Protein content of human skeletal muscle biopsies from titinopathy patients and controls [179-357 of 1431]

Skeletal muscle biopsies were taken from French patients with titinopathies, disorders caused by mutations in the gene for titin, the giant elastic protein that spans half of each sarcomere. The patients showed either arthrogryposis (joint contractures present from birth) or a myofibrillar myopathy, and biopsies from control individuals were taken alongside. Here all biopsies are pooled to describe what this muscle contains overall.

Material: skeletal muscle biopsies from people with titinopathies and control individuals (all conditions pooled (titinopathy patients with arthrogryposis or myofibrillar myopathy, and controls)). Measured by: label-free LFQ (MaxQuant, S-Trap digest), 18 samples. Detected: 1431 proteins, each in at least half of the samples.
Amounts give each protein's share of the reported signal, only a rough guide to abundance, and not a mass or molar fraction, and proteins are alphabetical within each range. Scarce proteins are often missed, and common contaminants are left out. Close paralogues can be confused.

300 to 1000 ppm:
- A2M – Alpha-2-macroglobulin [P01023]
- ACAA2 – 3-ketoacyl-CoA thiolase, mitochondrial [P42765]
- ACADM – Medium-chain specific acyl-CoA dehydrogenase, mitochondrial [P11310]
- ACSL1 – Long-chain-fatty-acid--CoA ligase 1 [P33121]
- ADAMTS20 – A disintegrin and metalloproteinase with thrombospondin motifs 20 [P59510]
- ADSS1 – Adenylosuccinate synthetase isozyme 1 [Q8N142]
- AMPD1 – AMP deaminase 1 [P23109]
- ATP5F1D – ATP synthase F(1) complex subunit delta, mitochondrial [P30049]
- ATP5MF – ATP synthase F(0) complex subunit f, mitochondrial [P56134]
- ATP5PB – ATP synthase peripheral stalk subunit b, mitochondrial [P24539]
- BLVRB – Flavin reductase (NADPH) [P30043]
- C3 – Complement C3 [P01024]
- CAT – Catalase [P04040]
- CEP70 – Centrosomal protein of 70 kDa [Q8NHQ1]
- CFL1 – Cofilin-1 [P23528]
- COL4A1 – Collagen alpha-1(IV) chain [P02462]
- COX6C – Cytochrome c oxidase subunit 6C [P09669]
- CYB5R1 – NADH-cytochrome b5 reductase 1 [Q9UHQ9]
- CYC1 – Cytochrome c1, heme protein, mitochondrial [P08574]
- DARS1 – Aspartate--tRNA ligase, cytoplasmic [P14868]
- DECR1 – 2,4-dienoyl-CoA reductase [(3E)-enoyl-CoA-producing], mitochondrial [Q16698]
- DLAT – Dihydrolipoyllysine-residue acetyltransferase component of pyruvate dehydrogenase complex, mitochondrial [P10515]
- DLD – Dihydrolipoyl dehydrogenase, mitochondrial [P09622]
- DYSF – Dysferlin [O75923]
- ECH1 – Delta(3,5)-Delta(2,4)-dienoyl-CoA isomerase, mitochondrial [Q13011]
- EEF2 – Elongation factor 2 [P13639]
- EIF5A/EIF5AL1/EIF5A2 – Eukaryotic translation initiation factor 5A-1 [P63241]
- ENO2 – Gamma-enolase [P09104]
- ESD – S-formylglutathione hydrolase [P10768]
- FBP2 – Fructose-1,6-bisphosphatase isozyme 2 [O00757]
- FHL3 – Four and a half LIM domains protein 3 [Q13643]
- GATD3 – Glutamine amidotransferase-like class 1 domain-containing protein 3, mitochondrial [P0DPI2]
- GC – Vitamin D-binding protein [P02774]
- GSN – Gelsolin [P06396]
- GYG1 – Glycogenin-1 [P46976]
- HIBCH – 3-hydroxyisobutyryl-CoA hydrolase, mitochondrial [Q6NVY1]
- HINT1 – Adenosine 5'-monophosphoramidase HINT1 [P49773]
- HNRNPU – Heterogeneous nuclear ribonucleoprotein U [Q00839]
- HP – Haptoglobin [P00738]
- HPX – Hemopexin [P02790]
- HSPD1 – 60 kDa heat shock protein, mitochondrial [P10809]
- HSPG2 – Basement membrane-specific heparan sulfate proteoglycan core protein [P98160]
- IGLC3/IGLC2/IGLC6 – Immunoglobulin lambda constant 3 [P0DOY3]
- ITSN1 – Intersectin-1 [Q15811]
- LAMB2 – Laminin subunit beta-2 [P55268]
- LMNA – Prelamin-A/C [P02545]
- LRPPRC – Leucine-rich PPR motif-containing protein, mitochondrial [P42704]
- MUSTN1 – Musculoskeletal embryonic nuclear protein 1 [Q8IVN3]
- MYBPC2 – Myosin-binding protein C, fast-type [Q14324]
- MYH15 – Myosin-15 [Q9Y2K3]
- NDRG2 – Protein NDRG2 [Q9UN36]
- NDUFA7 – NADH dehydrogenase [ubiquinone] 1 alpha subcomplex subunit 7 [O95182]
- NDUFA8 – NADH dehydrogenase [ubiquinone] 1 alpha subcomplex subunit 8 [P51970]
- NDUFS1 – NADH-ubiquinone oxidoreductase 75 kDa subunit, mitochondrial [P28331]
- NDUFV1 – NADH dehydrogenase [ubiquinone] flavoprotein 1, mitochondrial [P49821]
- NIPSNAP2 – Protein NipSnap homolog 2 [O75323]
- NNT – NAD(P) transhydrogenase, mitochondrial [Q13423]
- OGDH – 2-oxoglutarate dehydrogenase complex component E1 [Q02218]
- PDIA3 – Protein disulfide-isomerase A3 [P30101]
- PDLIM1 – PDZ and LIM domain protein 1 [O00151]
- PFN1 – Profilin-1 [P07737]
- PHPT1 – 14 kDa phosphohistidine phosphatase [Q9NRX4]
- PPIA – Peptidyl-prolyl cis-trans isomerase A [P62937]
- PRDX3 – Thioredoxin-dependent peroxide reductase, mitochondrial [P30048]
- PREP – Prolyl endopeptidase [P48147]
- PSMC5 – 26S proteasome regulatory subunit 8 [P62195]
- RTN2 – Reticulon-2 [O75298]
- RTN4 – Reticulon-4 [Q9NQC3]
- SDHA – Succinate dehydrogenase [ubiquinone] flavoprotein subunit, mitochondrial [P31040]
- SEC31A – Protein transport protein Sec31A [O94979]
- SELENBP1 – Methanethiol oxidase [Q13228]
- SLC25A11 – Mitochondrial 2-oxoglutarate/malate carrier protein [Q02978]
- SLC4A1 – Band 3 anion transport protein [P02730]
- SMYD1 – Histone-lysine N-methyltransferase SMYD1 [Q8NB12]
- SPTA1 – Spectrin alpha chain, erythrocytic 1 [P02549]
- SPTB – Spectrin beta chain, erythrocytic [P11277]
- STIP1 – Stress-induced-phosphoprotein 1 [P31948]
- SYNM – Synemin [O15061]
- SYNPO2L – Synaptopodin 2-like protein [Q9H987]
- TTR – Transthyretin [P02766]
- TUBB – Tubulin beta chain [P07437]
- TUBB4B – Tubulin beta-4B chain [P68371]
- TUFM – Elongation factor Tu, mitochondrial [P49411]
- UQCRFS1/UQCRFS1P1 – Cytochrome b-c1 complex subunit Rieske, mitochondrial [P47985]
- VCL – Vinculin [P18206]
- VCP – Transitional endoplasmic reticulum ATPase [P55072]
- YWHAE – 14-3-3 protein epsilon [P62258]

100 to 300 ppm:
- ACTG1 – Actin, cytoplasmic 2 [P63261]
- ACYP2 – Acylphosphatase-2 [P14621]
- AFP – Alpha-fetoprotein [P02771]
- AIFM1 – Apoptosis-inducing factor 1, mitochondrial [O95831]
- AKAP9 – A-kinase anchor protein 9 [Q99996]
- ANXA1 – Annexin A1 [P04083]
- APOB – Apolipoprotein B-100 [P04114]
- ARHGDIA – Rho GDP-dissociation inhibitor 1 [P52565]
- ARL6IP5 – PRA1 family protein 3 [O75915]
- ASPN – Asporin [Q9BXN1]
- ATP5MG – ATP synthase F(0) complex subunit g, mitochondrial [O75964]
- CALD1 – Caldesmon [Q05682]
- CAPZA2 – F-actin-capping protein subunit alpha-2 [P47755]
- CAPZB – F-actin-capping protein subunit beta [P47756]
- CAVIN1 – Caveolae-associated protein 1 [Q6NZI2]
- CMBL – Carboxymethylenebutenolidase homolog [Q96DG6]
- COQ8A – Atypical kinase COQ8A, mitochondrial [Q8NI60]
- COX6A2 – Cytochrome c oxidase subunit 6A2, mitochondrial [Q02221]
- CRAT – Carnitine O-acetyltransferase [P43155]
- CROCC – Rootletin [Q5TZA2]
- DMD – Dystrophin [P11532]
- EEF1G – Elongation factor 1-gamma [P26641]
- EMSY – BRCA2-interacting transcriptional repressor EMSY [Q7Z589]
- ERC1 – ELKS/Rab6-interacting/CAST family member 1 [Q8IUD2]
- ETFA – Electron transfer flavoprotein subunit alpha, mitochondrial [P13804]
- FABP4 – Fatty acid-binding protein, adipocyte [P15090]
- FBLN1 – Fibulin-1 [P23142]
- FKBP1A – Peptidyl-prolyl cis-trans isomerase FKBP1A [P62942]
- FKBP3 – Peptidyl-prolyl cis-trans isomerase FKBP3 [Q00688]
- FLOT2 – Flotillin-2 [Q14254]
- GAMT – Guanidinoacetate N-methyltransferase [Q14353]
- GPD1L – Glycerol-3-phosphate dehydrogenase 1-like protein [Q8N335]
- GRHPR – Glyoxylate reductase/hydroxypyruvate reductase [Q9UBQ7]
- GSTA2/GSTA1/GSTA5/… – Glutathione S-transferase A2 [P09210]
- H1-0 – Histone H1.0 [P07305]
- H2BC13/H2BC14/H2BC15/… – Histone H2B type 1-L [Q99880]
- H2BC21/H2BC3/H2BC17/… – Histone H2B type 2-E [Q16778]
- HHATL – Protein-cysteine N-palmitoyltransferase HHAT-like protein [Q9HCP6]
- HMGB1 – High mobility group protein B1 [P09429]
- HNRNPK – Heterogeneous nuclear ribonucleoprotein K [P61978]
- HSDL2 – Hydroxysteroid dehydrogenase-like protein 2 [Q6YN16]
- HSP90AB1 – Heat shock protein HSP 90-beta [P08238]
- HSPA2 – Heat shock-related 70 kDa protein 2 [P54652]
- IGHA1 – Immunoglobulin heavy constant alpha 1 [P01876]
- IMMT – MICOS complex subunit MIC60 [Q16891]
- KLHL40 – Kelch-like protein 40 [Q2TBA0]
- KPNB1 – Importin subunit beta-1 [Q14974]
- LAMA2 – Laminin subunit alpha-2 [P24043]
- LAMB1 – Laminin subunit beta-1 [P07942]
- LMCD1 – LIM and cysteine-rich domains protein 1 [Q9NZU5]
- MACROD1 – ADP-ribose glycohydrolase MACROD1 [Q9BQ69]
- MFAP4 – Microfibril-associated glycoprotein 4 [P55083]
- MT-CO1 – Cytochrome c oxidase subunit 1 [P00395]
- MYOZ3 – Myozenin-3 [Q8TDC0]
- NDUFA11 – NADH dehydrogenase [ubiquinone] 1 alpha subcomplex subunit 11 [Q86Y39]
- NDUFA9 – NADH dehydrogenase [ubiquinone] 1 alpha subcomplex subunit 9, mitochondrial [Q16795]
- NDUFB5 – NADH dehydrogenase [ubiquinone] 1 beta subcomplex subunit 5, mitochondrial [O43674]
- NDUFS2 – NADH dehydrogenase [ubiquinone] iron-sulfur protein 2, mitochondrial [O75306]
- NDUFS3 – NADH dehydrogenase [ubiquinone] iron-sulfur protein 3, mitochondrial [O75489]
- NID1 – Nidogen-1 [P14543]
- NID2 – Nidogen-2 [Q14112]
- NPEPPS – Puromycin-sensitive aminopeptidase [P55786]
- NRAP – Nebulin-related-anchoring protein [Q86VF7]
- OLA1 – Obg-like ATPase 1 [Q9NTK5]
- OPLAH – 5-oxoprolinase [O14841]
- P4HB – Protein disulfide-isomerase [P07237]
- PCBP1 – Poly(rC)-binding protein 1 [Q15365]
- PDHA1 – Pyruvate dehydrogenase E1 component subunit alpha, somatic form, mitochondrial [P08559]
- PDHB – Pyruvate dehydrogenase E1 component subunit beta, mitochondrial [P11177]
- PFN2 – Profilin-2 [P35080]
- PHB2 – Prohibitin-2 [Q99623]
- PPP2R1A – Serine/threonine-protein phosphatase 2A 65 kDa regulatory subunit A alpha isoform [P30153]
- PRKACA/PRKACB – cAMP-dependent protein kinase catalytic subunit alpha [P17612]
- PRKAR1A – cAMP-dependent protein kinase type I-alpha regulatory subunit [P10644]
- RPL4 – Large ribosomal subunit protein uL4 [P36578]
- RPLP0/RPLP0P6 – Large ribosomal subunit protein uL10 [P05388]
- RYR1 – Ryanodine receptor 1 [P21817]
- S100A1 – Protein S100-A1 [P23297]
- SDHB – Succinate dehydrogenase [ubiquinone] iron-sulfur subunit, mitochondrial [P21912]
- SH3BGR – SH3 domain-binding glutamic acid-rich protein [P55822]
- SPTAN1 – Spectrin alpha chain, non-erythrocytic 1 [Q13813]
- SUB1 – Activated RNA polymerase II transcriptional coactivator p15 [P53999]
- SVIL – Supervillin [O95425]
- TCAP – Telethonin [O15273]
- TUBB8 – Tubulin beta-8 chain [Q3ZCM7]
- TXN – Thioredoxin [P10599]
- UBA1 – Ubiquitin-like modifier-activating enzyme 1 [P22314]
- UBE2L3 – Ubiquitin-conjugating enzyme E2 L3 [P68036]
- UQCR10 – Cytochrome b-c1 complex subunit 9 [Q9UDW1]
- WDR1 – WD repeat-containing protein 1 [O75083]
- XIRP1 – Xin actin-binding repeat-containing protein 1 [Q702N8]
- YTHDC2 – 3'-5' RNA helicase YTHDC2 [Q9H6S0]